Tmem165 Putative divalent cation/proton antiporter TMEM165, Rattus norvegicus

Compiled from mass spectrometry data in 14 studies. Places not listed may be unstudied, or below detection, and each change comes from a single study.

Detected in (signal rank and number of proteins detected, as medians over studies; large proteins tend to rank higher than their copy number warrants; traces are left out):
submandibular gland; #1400 of 4700 (1 study)
Sertoli cells; #1700 of 4400 (1 study)
INS-1E cells; #3700 of 10000 (1 study)
atrial cardiomyocytes; #2600 of 4400 (1 study)
glomerulus; #3200 of 6200 (1 study)
heart; #3700 of 6500 (2 studies, 3500 to 3900)
spermatocytes; #3000 of 4300 (1 study)
bone marrow mesenchymal stromal cells; #4200 of 7300 (1 study)
kidney tubules; #3900 of 5900 (1 study)
kidney; #4500 of 7600 (2 studies, 4000 to 4900)
cultured neuronal cells; #4100 of 6300 (1 study)
neurointermediate lobe of pituitary; #4800 of 7000 (1 study)

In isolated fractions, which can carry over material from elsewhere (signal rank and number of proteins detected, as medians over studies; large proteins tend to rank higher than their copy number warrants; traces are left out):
L6 myoblasts, membranes; #1000 of 6200 (1 study)
INS-1E cells, membranes; #1300 of 9300 (1 study)

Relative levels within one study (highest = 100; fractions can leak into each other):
fractions of INS-1E cells: membranes 100, whole 26, nucleus 22, cytoplasm 2

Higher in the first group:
Tbx18 transduction vs GFP transduction, in neonatal rat ventricular myocytes in culture: 1.3× (n=5)

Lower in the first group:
3 days of differentiation vs undifferentiated myoblasts, in membrane-enriched fraction of rat L6 myoblast cell line differentiated into myotubes: 1.7× (n=3)
7-day myotubes vs undifferentiated myoblasts, in membrane-enriched fraction of rat L6 myoblast cell line differentiated into myotubes: 2.1× (n=3)

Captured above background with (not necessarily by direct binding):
UV crosslinking vs no UV, after pacSph labelling, in streptavidin pull-downs of pacSph-labelled sphingolipid-protein complexes from Sgpl1-knockout rat Ins1E cells: 9.4× (n=4, technical repeats)

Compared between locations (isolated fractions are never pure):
cytoplasm vs total lysate, in Rattus norvegicus INS-1E cells: 21× lower (n=3)
membrane fraction vs total lysate, in Rattus norvegicus INS-1E cells: 3.2× higher (n=3)